Chromatin modification-related protein MEAF6 (Eaf6), Drosophila melanogaster [Q9VRN3]

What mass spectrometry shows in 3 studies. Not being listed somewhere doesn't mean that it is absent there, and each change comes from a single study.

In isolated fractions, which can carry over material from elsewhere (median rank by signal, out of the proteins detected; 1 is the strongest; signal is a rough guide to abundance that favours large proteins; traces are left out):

  Kc167 cells, nucleus: rank 61 of 3600 (1 study)
  embryo, nucleus: rank 330 of 3600 (1 study)

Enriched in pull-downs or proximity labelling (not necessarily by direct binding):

  H2A.Z-FlagHA pull-down vs control pull-down, in anti-FLAG pull-downs from Drosophila melanogaster ovaries: quantified only in H2A.Z bait (n=3)